# Proteome of neat first-void urine from women in the proliferative phase of the menstrual cycle (1 to 198 of 1989)

Three female volunteers collected first-morning urine daily over a month. Urinary hormone measurements were used afterwards to identify days in the proliferative phase, when rising oestrogen drives regrowth of the endometrium after menstruation. Cell-cleared whole urine from those days, without any vesicle enrichment, was digested and analysed by label-free mass spectrometry.

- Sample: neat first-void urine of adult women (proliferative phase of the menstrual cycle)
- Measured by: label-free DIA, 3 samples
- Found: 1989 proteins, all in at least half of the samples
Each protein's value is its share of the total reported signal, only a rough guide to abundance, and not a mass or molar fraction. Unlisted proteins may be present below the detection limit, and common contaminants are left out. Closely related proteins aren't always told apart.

- UMOD (Uromodulin) [170000 ppm]
- ALB (Albumin) [110000 ppm]
- AMBP (Protein AMBP) [59000 ppm]
- IGHG2 (Immunoglobulin heavy constant gamma 2) [36000 ppm]
- CD59 (CD59 glycoprotein) [34000 ppm]
- KNG1 (Kininogen-1) [25000 ppm]
- IGHG1 (Immunoglobulin heavy constant gamma 1) [21000 ppm]
- PTGDS (Prostaglandin-H2 D-isomerase) [21000 ppm]
- PSAP (Prosaposin) [19000 ppm]
- IGKC (Immunoglobulin kappa constant) [17000 ppm]
- IGHA1 (Immunoglobulin heavy constant alpha 1) [16000 ppm]
- SPP1 (Osteopontin) [14000 ppm]
- CD44 (CD44 antigen) [11000 ppm]
- IGLL5 (Immunoglobulin lambda-like polypeptide 5) [10000 ppm]
- PROCR (Endothelial protein C receptor) [9100 ppm]
- KLK1 (Kallikrein-1) [8600 ppm]
- RNASE2 (Non-secretory ribonuclease) [8100 ppm]
- ORM1 (Alpha-1-acid glycoprotein 1) [7500 ppm]
- APOD (Apolipoprotein D) [7200 ppm]
- HSPG2 (Basement membrane-specific heparan sulfate proteoglycan core protein) [6900 ppm]
- LMAN2 (Vesicular integral-membrane protein VIP36) [6500 ppm]
- WFDC2 (WAP four-disulfide core domain protein 2) [6100 ppm]
- F2 (Prothrombin) [5800 ppm]
- SECTM1 (Secreted and transmembrane protein 1) [5500 ppm]
- LAIR1 (Leukocyte-associated immunoglobulin-like receptor 1) [5200 ppm]
- ITIH4 (Inter-alpha-trypsin inhibitor heavy chain H4) [5100 ppm]
- IGFBP7 (Insulin-like growth factor-binding protein 7) [5000 ppm]
- LGALS3BP (Galectin-3-binding protein) [4700 ppm]
- AMY2A (Pancreatic alpha-amylase) [4700 ppm]
- UBB/UBC (Polyubiquitin-B) [4600 ppm]
- AZGP1 (Zinc-alpha-2-glycoprotein) [4200 ppm]
- PGA3 (Pepsin A-3) [4200 ppm]
- MASP2 (Mannan-binding lectin serine protease 2) [3900 ppm]
- SLURP1 (Secreted Ly-6/uPAR-related protein 1) [3800 ppm]
- EGF (Pro-epidermal growth factor) [3700 ppm]
- SHISA5 (Protein shisa-5) [3600 ppm]
- DEFB1 (Beta-defensin 1) [3500 ppm]
- CST3 (Cystatin-C) [3400 ppm]
- PGLYRP1 (Peptidoglycan recognition protein 1) [3200 ppm]
- DNASE1 (Deoxyribonuclease-1) [3200 ppm]
- NID1 (Nidogen-1) [3200 ppm]
- S100A9 (Protein S100-A9) [3000 ppm]
- TF (Serotransferrin) [3000 ppm]
- REG1A (Lithostathine-1-alpha) [2900 ppm]
- IGKV3-11 (Immunoglobulin kappa variable 3-11) [2800 ppm]
- SERPINA1 (Alpha-1-antitrypsin) [2800 ppm]
- TFF2 (Trefoil factor 2) [2700 ppm]
- IGKV2-28/IGKV2D-28 (Immunoglobulin kappa variable 2-28) [2600 ppm]
- SERPINA5 (Plasma serine protease inhibitor) [2500 ppm]
- FGA (Fibrinogen alpha chain) [2500 ppm]
- PIGR (Polymeric immunoglobulin receptor) [2500 ppm]
- IGKV3D-20 (Immunoglobulin kappa variable 3D-20) [2400 ppm]
- VGF (Neurosecretory protein VGF) [2400 ppm]
- RNASE1 (Ribonuclease pancreatic) [2400 ppm]
- GAA (Lysosomal alpha-glucosidase) [2300 ppm]
- CD300LG (CMRF35-like molecule 9) [2300 ppm]
- LYNX1 (Ly-6/neurotoxin-like protein 1) [2200 ppm]
- VASN (Vasorin) [2200 ppm]
- VMO1 (Vitelline membrane outer layer protein 1 homolog) [2200 ppm]
- IGHM (Immunoglobulin heavy constant mu) [2100 ppm]
- IGLL1 (Immunoglobulin lambda-like polypeptide 1) [2100 ppm]
- IGLC7 (Immunoglobulin lambda constant 7) [2000 ppm]
- IGKV1D-33/IGKV1-33 (Immunoglobulin kappa variable 1D-33) [1900 ppm]
- SERPING1 (Plasma protease C1 inhibitor) [1900 ppm]
- IGKV3-20 (Immunoglobulin kappa variable 3-20) [1800 ppm]
- LRP2 (Low-density lipoprotein receptor-related protein 2) [1800 ppm]
- PIK3IP1 (Phosphoinositide-3-kinase-interacting protein 1) [1800 ppm]
- DLK1 (Protein delta homolog 1) [1800 ppm]
- HPX (Hemopexin) [1700 ppm]
- CLU (Clusterin) [1700 ppm]
- IL18BP (Interleukin-18-binding protein) [1700 ppm]
- AMY2B (Alpha-amylase 2B) [1700 ppm]
- JCHAIN (Immunoglobulin J chain) [1600 ppm]
- FZD4 (Frizzled-4) [1600 ppm]
- CDH13 (Cadherin-13) [1600 ppm]
- COL1A1 (Collagen alpha-1(I) chain) [1600 ppm]
- S100A8 (Protein S100-A8) [1500 ppm]
- HBB (Hemoglobin subunit beta) [1500 ppm]
- HAVCR2 (Hepatitis A virus cellular receptor 2) [1400 ppm]
- AXL (Tyrosine-protein kinase receptor UFO) [1400 ppm]
- CD248 (Endosialin) [1400 ppm]
- QPCT (Glutaminyl-peptide cyclotransferase) [1400 ppm]
- COL15A1 (Collagen alpha-1(XV) chain) [1300 ppm]
- NUTF2 (Nuclear transport factor 2) [1300 ppm]
- AMY1B/AMY1C/AMY1A (Alpha-amylase 1B) [1300 ppm]
- CTSD (Cathepsin D) [1300 ppm]
- TPP1 (Tripeptidyl-peptidase 1) [1300 ppm]
- RBP4 (Retinol-binding protein 4) [1300 ppm]
- ORM2 (Alpha-1-acid glycoprotein 2) [1300 ppm]
- SH3BGRL3 (SH3 domain-binding glutamic acid-rich-like protein 3) [1300 ppm]
- IGHV3-7 (Immunoglobulin heavy variable 3-7) [1200 ppm]
- ACP3 (Prostatic acid phosphatase) [1200 ppm]
- CDH1 (Cadherin-1) [1200 ppm]
- ACTB/ACTG1 (Actin, cytoplasmic 1) [1200 ppm]
- CADM4 (Cell adhesion molecule 4) [1200 ppm]
- NAPSA (Napsin-A) [1200 ppm]
- LRG1 (Leucine-rich alpha-2-glycoprotein) [1200 ppm]
- FCGR3A (Low affinity immunoglobulin gamma Fc region receptor III-A) [1200 ppm]
- SERPINA3 (Alpha-1-antichymotrypsin) [1100 ppm]
- ICOSLG (ICOS ligand) [1100 ppm]
- CRNN (Cornulin) [1100 ppm]
- FN1 (Fibronectin) [1100 ppm]
- HBA1 (Hemoglobin subunit alpha) [1100 ppm]
- EFEMP1 (EGF-containing fibulin-like extracellular matrix protein 1) [1100 ppm]
- ATRN (Attractin) [1100 ppm]
- COL6A1 (Collagen alpha-1(VI) chain) [1100 ppm]
- GRN (Progranulin) [1100 ppm]
- HEXB (Beta-hexosaminidase subunit beta) [1100 ppm]
- PEBP1 (Phosphatidylethanolamine-binding protein 1) [1000 ppm]
- OSCAR (Osteoclast-associated immunoglobulin-like receptor) [1000 ppm]
- HMCN1 (Hemicentin-1) [1000 ppm]
- APOH (Beta-2-glycoprotein 1) [1000 ppm]
- CEACAM8 (Cell adhesion molecule CEACAM8) [980 ppm]
- MGAM (Maltase-glucoamylase) [970 ppm]
- CTSC (Dipeptidyl peptidase 1) [960 ppm]
- CUBN (Cubilin) [960 ppm]
- ARSA (Arylsulfatase A) [950 ppm]
- PCDH1 (Protocadherin-1) [930 ppm]
- ACP2 (Lysosomal acid phosphatase) [930 ppm]
- BTN2A1 (Butyrophilin subfamily 2 member A1) [920 ppm]
- TFF3 (Trefoil factor 3) [920 ppm]
- A1BG (Alpha-1B-glycoprotein) [910 ppm]
- IGHV3-74 (Immunoglobulin heavy variable 3-74) [900 ppm]
- C1RL (Complement C1r subcomponent-like protein) [890 ppm]
- HP (Haptoglobin) [880 ppm]
- DEFA3 (Neutrophil defensin 3) [860 ppm]
- ACVR1B (Activin receptor type-1B) [850 ppm]
- CD55 (Complement decay-accelerating factor) [850 ppm]
- AHSG (Alpha-2-HS-glycoprotein) [850 ppm]
- CD27 (CD27 antigen) [850 ppm]
- LAMP2 (Lysosome-associated membrane glycoprotein 2) [840 ppm]
- GSN (Gelsolin) [830 ppm]
- CP (Ceruloplasmin) [830 ppm]
- IGHV3-15 (Immunoglobulin heavy variable 3-15) [830 ppm]
- MXRA8 (Matrix remodeling-associated protein 8) [820 ppm]
- ROBO4 (Roundabout homolog 4) [820 ppm]
- IGKV4-1 (Immunoglobulin kappa variable 4-1) [820 ppm]
- LTBP4 (Latent-transforming growth factor beta-binding protein 4) [810 ppm]
- CTBS (Di-N-acetylchitobiase) [790 ppm]
- CTSB (Cathepsin B) [790 ppm]
- IGHG4 (Immunoglobulin heavy constant gamma 4) [780 ppm]
- LEAP2 (Liver-expressed antimicrobial peptide 2) [780 ppm]
- VTN (Vitronectin) [770 ppm]
- CST6 (Cystatin-M) [760 ppm]
- TFF1 (Trefoil factor 1) [760 ppm]
- FTH1 (Ferritin heavy chain) [750 ppm]
- PSCA (Prostate stem cell antigen) [750 ppm, seen in 2 of 3]
- ANPEP (Aminopeptidase N) [750 ppm]
- B2M (Beta-2-microglobulin) [740 ppm]
- CPVL (Probable serine carboxypeptidase CPVL) [730 ppm]
- GP2 (Pancreatic secretory granule membrane major glycoprotein GP2) [730 ppm]
- CST4 (Cystatin-S) [730 ppm]
- TTR (Transthyretin) [700 ppm]
- CUTA (Protein CutA) [700 ppm]
- DPEP1 (Dipeptidase 1) [700 ppm]
- PVR (Poliovirus receptor) [680 ppm]
- IGKV1-39/IGKV1D-39 (Immunoglobulin kappa variable 1-39) [680 ppm]
- COL12A1 (Collagen alpha-1(XII) chain) [670 ppm]
- IGHV3-23 (Immunoglobulin heavy variable 3-23) [660 ppm]
- GGH (Gamma-glutamyl hydrolase) [660 ppm]
- COL3A1 (Collagen alpha-1(III) chain) [640 ppm]
- H2BC12/H2BC12L/H2BC5/… (Histone H2B type 1-K) [640 ppm]
- PROZ (Vitamin K-dependent protein Z) [630 ppm]
- SOD3 (Extracellular superoxide dismutase [Cu-Zn]) [630 ppm]
- CEL (Bile salt-activated lipase) [630 ppm]
- PRSS8 (Prostasin) [610 ppm]
- PI3 (Elafin) [610 ppm]
- TXN (Thioredoxin) [610 ppm]
- GNS (N-acetylglucosamine-6-sulfatase) [610 ppm]
- NEGR1 (Neuronal growth regulator 1) [600 ppm]
- NAGLU (Alpha-N-acetylglucosaminidase) [600 ppm]
- CPQ (Carboxypeptidase Q) [580 ppm]
- GC (Vitamin D-binding protein) [580 ppm]
- PRNP (Major prion protein) [560 ppm]
- FABP5 (Fatty acid-binding protein 5) [560 ppm]
- ENO1 (Alpha-enolase) [550 ppm]
- NPC2 (NPC intracellular cholesterol transporter 2) [550 ppm]
- CPN2 (Carboxypeptidase N subunit 2) [540 ppm]
- CSTB (Cystatin-B) [540 ppm]
- C7 (Complement component C7) [530 ppm]
- RETN (Resistin) [530 ppm]
- YIPF3 (Protein YIPF3) [530 ppm]
- GM2A (Ganglioside GM2 activator) [530 ppm]
- SERPINA7 (Thyroxine-binding globulin) [520 ppm]
- FLNA (Filamin-A) [520 ppm]
- MUC1 (Mucin-1) [520 ppm]
- QSOX1 (Sulfhydryl oxidase 1) [520 ppm]
- APOE (Apolipoprotein E) [510 ppm]
- CD14 (Monocyte differentiation antigen CD14) [510 ppm]
- CSPG4 (Chondroitin sulfate proteoglycan 4) [510 ppm]
- GPX3 (Glutathione peroxidase 3) [500 ppm]
- CFI (Complement factor I) [500 ppm]
- GGT1 (Glutathione hydrolase 1 proenzyme) [500 ppm]
- FBLN5 (Fibulin-5) [500 ppm]
- PGLS (6-phosphogluconolactonase) [490 ppm]
- CNTN1 (Contactin-1) [490 ppm]
- IGKV3-7 (Probable non-functional immunoglobulin kappa variable 3-7) [490 ppm]
- IGKV1-5 (Immunoglobulin kappa variable 1-5) [480 ppm]

Uromodulin, the glycoprotein made by the thick ascending limb of the kidney, leads the list, followed by albumin and the AMBP precursor of alpha-1-microglobulin and bikunin. This mix of kidney-secreted proteins, filtered plasma proteins such as immunoglobulins, kininogen, prothrombin and prostaglandin D synthase, and tubular products such as kallikrein-1 and epidermal growth factor precursor is typical of normal urine. Pepsinogen A and pancreatic amylase are ordinary urinary constituents filtered from blood, not contaminants. Values are each protein's share of the total measured intensity, not absolute amounts.